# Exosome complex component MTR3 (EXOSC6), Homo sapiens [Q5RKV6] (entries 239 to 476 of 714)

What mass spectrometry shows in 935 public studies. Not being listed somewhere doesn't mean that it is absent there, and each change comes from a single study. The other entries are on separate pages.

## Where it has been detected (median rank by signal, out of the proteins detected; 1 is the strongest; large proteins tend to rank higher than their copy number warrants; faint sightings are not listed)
* HEL cells: no. 2100 of 5500 (1 study)
* cholangiocytes: no. 2500 of 7500 (1 study)
* N/TERT-1 keratinocytes: no. 2400 of 6900 (1 study)
* SK-N-SH cells (Homo sapiens with Japanese encephalitis virus): no. 1600 of 3200 (1 study)
* Expi293F cells: no. 1700 of 3400 (1 study)
* OMM2.3 cells: no. 1700 of 3300 (1 study)
* RPTEC/TERT1 cells: no. 1800 of 4000 (1 study)
* Calu-3 cells: no. 2500 of 7400 (2 studies, 2000 to 3000)
* RERF-LC-KJ cells: no. 1700 of 3300 (1 study)
* T47D cells: no. 2200 of 5700 (4 studies, 2100 to 4000)
* SK-N-SH cells: no. 1700 of 3300 (1 study)
* SK-MEL-28 cells: no. 2400 of 7000 (2 studies, 2100 to 2800)
* SK-N-BE(2)-C cells: no. 2000 of 4700 (1 study)
* SCC61 cells: no. 1700 of 3300 (1 study)
* A549 cells (Homo sapiens with Human adenovirus C serotype 5): no. 2200 of 5600 (1 study)
* BT40 cells: no. 2000 of 4600 (1 study)
* KARPAS-45 cells: no. 1700 of 3400 (1 study)
* OV81.2 cells: no. 2500 of 7200 (1 study)
* AML cells: no. 2300 of 5800 (4 studies, 720 to 2800)
* SNU-C5 cells (Homo sapiens with Escherichia coli): no. 2900 of 9100 (1 study)
* brainstem organoids: no. 1600 of 3000 (1 study)
* RS4;11 cells: no. 2300 of 5800 (1 study)
* GAMG cells: no. 2600 of 7400 (1 study)
* hTERT RPE-1 cells: no. 2500 of 7100 (3 studies, 1700 to 3200)
* triple-negative breast cancer cells: no. 1400 of 2300 (1 study)
* kidney organoids: no. 1800 of 3500 (1 study)
* A549 cells (Homo sapiens with Influenza A virus): no. 2500 of 7100 (4 studies, 1900 to 4700)
* NCI-H292 cells: no. 2300 of 6000 (1 study)
* ALL-SIL cells: no. 1700 of 3300 (1 study)
* Huh7 cells (Homo sapiens with MERS coronavirus): no. 2500 of 6900 (1 study)
* SD-1 cells: no. 2300 of 5700 (1 study)
* hematopoietic stem cells: no. 1800 of 3500 (1 study)
* EOL-1 cells: no. 2300 of 5900 (1 study)
* C-28/I2 cells: no. 1900 of 3800 (1 study)
* iPSC-derived endothelial cells: no. 2500 of 6700 (1 study)
* PC-3 cells: no. 2500 of 6600 (8 studies, middle half 2100 to 2700)
* mammary xenograft tumor (Homo sapiens with Mus musculus): no. 2700 of 8100 (1 study)
* HCCLM3 cells: no. 2300 of 5800 (1 study)
* enteroids: no. 2400 of 6300 (1 study)
* SW1990 cells: no. 2600 of 7000 (1 study)
* SNU-423 cells: no. 2500 of 6600 (1 study)
* H4 neuroglioma cells: no. 1800 of 3500 (1 study)
* hepatocyte-like cells: no. 1800 of 3300 (1 study)
* MOLT-16 cells: no. 1800 of 3400 (1 study)
* neuroblastoma cells: no. 1600 of 2700 (2 studies, 890 to 2300)
* pancreatic cancer cells: no. 2500 of 6300 (3 studies, 820 to 3100)
* ML-2 cells: no. 2400 of 5800 (1 study)
* iPSC-derived neural cells: no. 2800 of 8300 (1 study)
* tonsil: no. 2200 of 5000 (1 study)
* MDA-MB-468 cells: no. 2300 of 5600 (5 studies, 1600 to 3200)
* HGEK-16 gingival keratinocytes: no. 1700 of 3100 (1 study)
* skin organoid epidermis: no. 2600 of 7100 (1 study)
* pericytes (Homo sapiens with Severe acute respiratory syndrome coronavirus 2): no. 2500 of 6500 (1 study)
* P12-ICHIKAWA cells: no. 1800 of 3300 (1 study)
* kidney tubules: no. 2200 of 5000 (1 study)
* ES-2 cells: no. 2200 of 4800 (1 study)
* peripheral blood leukemia cells: no. 2400 of 5600 (3 studies, 2100 to 2400)
* choroid plexus organoids: no. 2500 of 6300 (1 study)
* SNU-C5 cells: no. 2800 of 8000 (1 study)
* NB4 cells: no. 2200 of 4900 (2 studies, 1900 to 2500)
* ovarian clear cell carcinoma cells: no. 2500 of 6100 (1 study)
* IGROV1 cells: no. 2300 of 5200 (1 study)
* MKN cells: no. 1500 of 2200 (1 study)
* colorectal adenoma: no. 2300 of 5200 (2 studies, 1900 to 2700)
* skin tumor: no. 2500 of 6500 (1 study)
* SK-BR-3 cells: no. 2400 of 5600 (1 study)
* Hep3B2.1-7 cells: no. 2600 of 6600 (1 study)
* HSB-2 cells: no. 1800 of 3300 (1 study)
* pancreatic ductal adenocarcinoma xenograft (Homo sapiens with Mus musculus): no. 1700 of 2800 (1 study)
* DLD-1 cells: no. 2000 of 3800 (9 studies, middle half 1800 to 2100)
* NT2-D1 cells: no. 2200 of 4800 (1 study)
* A549-hACE2 cells (Homo sapiens with Severe acute respiratory syndrome coronavirus 2): no. 2600 of 6700 (1 study)
* KMS-34 cells: no. 2200 of 4700 (1 study)
* pancreatic stellate cells: no. 2100 of 4200 (1 study)
* ECRF24 cells: no. 1800 of 3300 (1 study)
* bladder cancer cell lines: no. 2200 of 4900 (1 study)
* iPSC-derived cardiomyocyte differentiation culture: no. 2100 of 4400 (1 study)
* A549-hACE2 cells: no. 2600 of 6700 (1 study)
* breast tumor: no. 2200 of 4600 (3 studies, 2000 to 3400)
* induced neurons: no. 2700 of 6900 (4 studies, 1500 to 4100)
* WM239A cells: no. 2700 of 7200 (1 study)
* Caki-1 cells: no. 1700 of 2800 (2 studies, 1500 to 1900)
* Caco-2 cells: no. 2300 of 5200 (5 studies, 1600 to 3900)
* cervical squamous cell carcinoma cells: no. 2600 of 6300 (1 study)
* iPSC-derived macrophages: no. 2800 of 7200 (2 studies, 2200 to 3300)
* frontal lobe: no. 1800 of 2900 (1 study)
* bone marrow leukemic blasts: no. 1500 of 2200 (1 study)
* LN-18 cells: no. 1600 of 2300 (1 study)
* iPS cells: no. 1900 of 3400 (5 studies, 670 to 2100)
* HGEK-16 gingival keratinocytes (Homo sapiens with Aggregatibacter aphrophilus with Aggregatibacter actinomycetemcomitans): no. 1900 of 3300 (1 study)
* PeTa cells: no. 2000 of 3700 (1 study)
* Ewing sarcoma cells: no. 2800 of 7300 (1 study)
* tumor: no. 2600 of 6200 (1 study)
* CD4+ CAR-T cells: no. 2400 of 5100 (1 study)
* PLB-985 cells: no. 2600 of 5900 (1 study)
* RD cells (Homo sapiens with Enterovirus A71): no. 1700 of 2600 (1 study)
* WPMY-1 cells: no. 1800 of 3100 (1 study)
* Panc-1 cells: no. 2700 of 6600 (5 studies, 2200 to 3100)
* urothelial tumoroids: no. 2100 of 3800 (1 study)
* HPB-ALL cells: no. 1900 of 3200 (1 study)
* glioblastoma cells: no. 2700 of 6400 (5 studies, 1300 to 4100)
* luminal progenitor cells: no. 2600 of 5800 (1 study)
* colorectal tumor: no. 3000 of 8000 (2 studies, 1900 to 4200)
* pericytes (Homo sapiens with Human immunodeficiency virus 1 with Severe acute respiratory syndrome coronavirus 2): no. 2700 of 6500 (1 study)
* HT-29 cells: no. 2900 of 7500 (5 studies, 1900 to 4000)
* HaCaT cells (Homo sapiens with Human alphaherpesvirus 1): no. 2600 of 5800 (1 study)
* SW48 cells: no. 2000 of 3400 (1 study)
* A431/CCKBR cells: no. 2000 of 3500 (1 study)
* ChiPS4 cells: no. 2100 of 3900 (1 study)
* U-937 cells: no. 2600 of 5800 (5 studies, 2200 to 3000)
* cerebral organoids: no. 2700 of 6500 (6 studies, 1800 to 3500)
* UT-7 cells: no. 2600 of 5900 (1 study)
* bone marrow plasma cells: no. 2400 of 4900 (2 studies, 2200 to 2600)
* HGEK-16 gingival keratinocytes (Homo sapiens with Aggregatibacter aphrophilus): no. 2000 of 3300 (1 study)
* LOUCY cells: no. 2100 of 3600 (1 study)
* low-grade serous ovarian carcinoma cell lines: no. 2500 of 5500 (1 study)
* Caki-2 cells: no. 2000 of 3300 (1 study)
* patient-derived glioblastoma cells: no. 2200 of 4100 (1 study)
* germinal vesicle oocytes: no. 2700 of 6000 (1 study)
* vertebra: no. 2600 of 5700 (1 study)
* HBLAK cells: no. 1700 of 2400 (1 study)
* PL-21 cells: no. 2600 of 5700 (1 study)
* HGEK-16 gingival keratinocytes (Homo sapiens with Aggregatibacter actinomycetemcomitans): no. 2000 of 3300 (1 study)
* THP-1 macrophages: no. 2600 of 5500 (6 studies, 1100 to 4100)
* BT-20 cells: no. 3100 of 8100 (1 study)
* microglia: no. 2900 of 7200 (1 study)
* LS174T cells: no. 2400 of 4700 (2 studies, 1900 to 2900)
* 451Lu cells: no. 2200 of 4000 (1 study)
* PNT1A cells: no. 2500 of 5300 (1 study)
* differentiated neurons: no. 2000 of 3200 (1 study)
* keratinocytes: no. 2200 of 4000 (5 studies, 1600 to 2800)
* HPAF-II cells: no. 2000 of 3400 (2 studies, 1100 to 3000)
* MKL-1 cells (Homo sapiens with Merkel cell polyomavirus): no. 2200 of 3900 (1 study)
* OCI-AML3 cells: no. 2300 of 4300 (3 studies, 1400 to 2800)
* THP-1 cells (Homo sapiens with Semliki Forest virus): no. 2400 of 4900 (1 study)
* Ramos cells: no. 2300 of 4500 (5 studies, 1500 to 3400)
* RCC4 cells: no. 2800 of 6300 (1 study)
* skin fibroblasts: no. 2400 of 4500 (5 studies, 1600 to 2700)
* myotubes: no. 2400 of 4800 (1 study)
* craniopharyngioma: no. 2500 of 5300 (1 study)
* H1975 cells: no. 1900 of 3000 (1 study)
* Mono-Mac-6 cells: no. 2700 of 6000 (1 study)
* acute myeloid leukemia cells: no. 2300 of 4300 (1 study)
* CD34+ bone marrow cells: no. 2200 of 4100 (1 study)
* ACHN cells: no. 2100 of 3400 (1 study)
* valve interstitial cells: no. 3100 of 7600 (1 study)
* N/TERT keratinocytes: no. 2400 of 4700 (1 study)
* naive T cells: no. 2600 of 5400 (1 study)
* ARPE-19 cells: no. 2900 of 6600 (2 studies, 2400 to 3300)
* cancer cell lines: no. 2900 of 6900 (2 studies, 2800 to 3100)
* pancreatic duct-like organoids: no. 2500 of 5200 (2 studies)
* stem cell-derived islets: no. 2400 of 4700 (1 study)
* PEER cells: no. 2100 of 3400 (1 study)
* CD3+ T cells: no. 2000 of 3100 (1 study)
* trophectoderm stem cells: no. 1900 of 3000 (1 study)
* RH36 cells: no. 2300 of 4300 (1 study)
* neutrophils: no. 2500 of 5000 (1 study)
* AC16 cells (Homo sapiens with Severe acute respiratory syndrome coronavirus 2): no. 2400 of 4400 (1 study)
* coronary artery smooth muscle cells: no. 2200 of 3800 (1 study)
* diffuse intrinsic pontine glioma cells: no. 1800 of 2600 (1 study)
* iPSC-derived microglia: no. 2900 of 6700 (2 studies, 2400 to 3500)
* Ishikawa cells: no. 3000 of 6800 (1 study)
* Caco-2 cells (Homo sapiens with Severe acute respiratory syndrome coronavirus 2): no. 2600 of 5100 (4 studies, 1300 to 2800)
* dermal fibroblasts: no. 2900 of 6400 (3 studies, 2000 to 3200)
* conventional CD4+ T cells: no. 2000 of 3000 (1 study)
* midbrain organoids: no. 2900 of 6300 (1 study)
* lentoid bodies: no. 3400 of 8700 (1 study)
* osteoblasts: no. 3100 of 7100 (1 study)
* skull: no. 2400 of 4200 (2 studies, 1800 to 3000)
* peripheral blood leukocytes: no. 2300 of 4100 (1 study)
* BT-474 cells: no. 2900 of 6100 (3 studies, 2000 to 2900)
* brain organoids (Homo sapiens with Oropouche virus): no. 2700 of 5200 (1 study)
* GSC456 glioblastoma stem cells: no. 3100 of 7000 (1 study)
* prostate tumor orthograft (Homo sapiens with Mus musculus): no. 2000 of 3000 (1 study)
* Panc 10.05 cells: no. 2700 of 5500 (1 study)
* HFFF2 cells: no. 3000 of 6700 (1 study)
* 2-cell embryo: no. 2900 of 6100 (1 study)
* HBEC3-KT cells: no. 2500 of 4600 (1 study)
* GP2d cells: no. 2900 of 6200 (1 study)
* umbilical vein endothelial cells: no. 2800 of 5900 (3 studies, 2700 to 3800)
* A549 cells (Homo sapiens with Severe acute respiratory syndrome coronavirus 2): no. 2500 of 4500 (3 studies, 1300 to 3400)
* Calu-3 cells (Homo sapiens with Severe acute respiratory syndrome coronavirus 2): no. 3200 of 7400 (3 studies, 2000 to 3800)
* urothelial tumor cells: no. 2300 of 3700 (1 study)
* teratoma: no. 2200 of 3400 (1 study)
* HSMM-C3 cells: no. 2400 of 4100 (1 study)
* hepatic stellate cells: no. 3000 of 6400 (1 study)
* regulatory T cells: no. 2100 of 3100 (1 study)
* kidney tubulointerstitium: no. 3100 of 6800 (1 study)
* JJN-3 cells: no. 3400 of 8400 (1 study)
* NB1 cells: no. 3400 of 8300 (2 studies, 2900 to 4000)
* 92-1 cells: no. 2000 of 2900 (1 study)
* rectal cancer: no. 2400 of 4000 (1 study)
* monocytes: no. 2300 of 3900 (1 study)
* HaCaT cells: no. 2400 of 3900 (7 studies, 980 to 2700)
* C3A cells: no. 2200 of 3400 (1 study)
* OKF6/TERT1 cells: no. 2400 of 4100 (1 study)
* olfactory neuroepithelial cells: no. 2000 of 2900 (1 study)
* pancreatic islets: no. 2900 of 5800 (2 studies, 2300 to 3500)
* pelvis: no. 2800 of 5400 (1 study)
* RPE1 cells: no. 2600 of 4600 (3 studies, 1900 to 2900)
* SKOV3-IP1 cells: no. 3000 of 6300 (1 study)
* OVCAR-3 cells: no. 3600 of 8700 (2 studies, 3400 to 3700)
* TT cells: no. 3400 of 8100 (1 study)
* testis: no. 2900 of 5700 (1 study)
* U1 cells (Homo sapiens with Human immunodeficiency virus 1): no. 3100 of 6400 (1 study)
* Mast97 cells: no. 3600 of 8700 (1 study)
* cardiac organoids: no. 2800 of 5200 (2 studies, 2600 to 3000)
* induced hepatocytes: no. 2900 of 5900 (1 study)
* monocyte-derived macrophages: no. 3000 of 5900 (3 studies, 1900 to 3900)
* SK-HEP-1 cells: no. 2300 of 3600 (1 study)
* bone marrow stromal stem cells: no. 2300 of 3700 (1 study)
* WaGa cells (Homo sapiens with Merkel cell polyomavirus): no. 2500 of 4200 (1 study)
* fibroblasts: no. 3200 of 7000 (4 studies, 1300 to 4400)
* astrocytes: no. 2400 of 4000 (3 studies, 1200 to 3400)
* KM12L4a cells: no. 2900 of 5600 (1 study)
* CHME3 cells: no. 2400 of 3800 (1 study)
* A-498 cells: no. 3300 of 7400 (1 study)
* SK-OV-3 cells: no. 2700 of 4800 (3 studies, 1600 to 3000)
* gingival fibroblasts (Homo sapiens with Human alphaherpesvirus 1): no. 2800 of 5200 (1 study)
* ME-1 cells: no. 3000 of 5800 (1 study)
* pericytes: no. 3200 of 6500 (1 study)
* RC-K8 cells: no. 3500 of 7800 (1 study)
* lung microvascular endothelial cells: no. 2700 of 4600 (1 study)
* NCI-H660 cells: no. 3800 of 9500 (1 study)
* exocrine pancreas: no. 3200 of 6700 (1 study)
* hepatocytes: no. 2700 of 4800 (4 studies, 2300 to 3500)
* ovarian tumor: no. 3400 of 7300 (3 studies, 2500 to 4400)
* proximal tubular epithelial cells: no. 3200 of 6400 (1 study)
* OCI-Ly1 cells: no. 3600 of 7900 (1 study)
* oral squamous cell carcinoma: no. 2700 of 4600 (1 study)
* HFFF2 cells (Homo sapiens with Human betaherpesvirus 5): no. 3300 of 6800 (1 study)
* HLE-B3 cells: no. 2700 of 4600 (1 study)
* intracellular in epithelial cells (Pseudomonas aeruginosa with Homo sapiens): no. 2600 of 4200 (1 study)
* pluripotent stem cell-derived neurons: no. 2600 of 4100 (1 study)
* astrocytes (Homo sapiens with Human immunodeficiency virus 1 with Severe acute respiratory syndrome coronavirus 2): no. 3000 of 5600 (1 study)
* HK-2 cells: no. 2800 of 4600 (2 studies, 2300 to 3200)
* brain: no. 3200 of 6300 (1 study)
* KGN cells: no. 2700 of 4200 (2 studies, 2300 to 3000)